Small molecules identified in raw strawberries (Fragaria x ananassa)

Raw strawberries were extracted and profiled by untargeted liquid chromatography with tandem mass spectrometry, and compounds were named by spectral library matching. The sample is part of a survey of everyday foods.

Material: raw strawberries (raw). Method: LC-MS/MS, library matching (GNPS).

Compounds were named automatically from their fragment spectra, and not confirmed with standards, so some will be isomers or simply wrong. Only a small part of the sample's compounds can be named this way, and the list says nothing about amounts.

Ellagic acid; Euscaphic acid; Tryptophan.

Ellagic acid is a hallmark phenolic of strawberries, released from ellagitannins. Euscaphic acid is a triterpenoid acid reported in plants of the rose family, to which strawberry belongs.